**recN DNA repair protein RecN in Escherichia coli**

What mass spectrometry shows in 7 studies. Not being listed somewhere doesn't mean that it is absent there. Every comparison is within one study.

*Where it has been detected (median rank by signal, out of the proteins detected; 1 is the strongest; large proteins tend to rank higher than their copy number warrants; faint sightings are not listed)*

  cultured cells (Escherichia coli with Escherichia virus T7) [#1300 of 2700 (1 study)]

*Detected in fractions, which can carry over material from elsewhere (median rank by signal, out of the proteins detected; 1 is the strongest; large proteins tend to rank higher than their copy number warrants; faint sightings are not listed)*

  culture medium (Escherichia phage lambda with Escherichia coli) [#440 of 1500 (1 study)]

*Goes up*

  uropathogenic Escherichia coli CFT073 cells grown in MOPS glucose minimal medium; fur ryhB double deletion vs wild type, aerobic growth: 12-fold (n=3)
  Escherichia coli K-12 MG1655 cultures; 5x rnpA49 amplification vs rnpA49 parent, both at 30 C: 1.6-fold (n=2)
  Escherichia coli K-12 MG1655 cultures; 5x rnpA49 amplification vs rnpA49 parent, both at 40 C: 2.2-fold (n=2)
  soluble fraction of E. coli delta metC cells grown in minimal medium to stationary phase; Resc4 expression vs natural metC expression: quantified only in Resc4 soluble (n=3)

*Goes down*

  Escherichia coli K-12 cultures grown in LB; carbon starvation (4 h in M9 salts without carbon) vs exponential growth in LB: 5.2-fold (n=2)
  Escherichia coli ATCC 25922 cultures in LB medium; recA deletion vs wild type, both treated with ciprofloxacin: quantified only in wild type (n=6)
  Escherichia coli clinical isolate FI10 cultures in LB medium; recA deletion vs wild type, both treated with ciprofloxacin: quantified only in wild type (n=6)
  Escherichia coli clinical isolate FI14 cultures in LB medium; recA deletion vs wild type, both treated with ciprofloxacin: quantified only in wild type (n=6)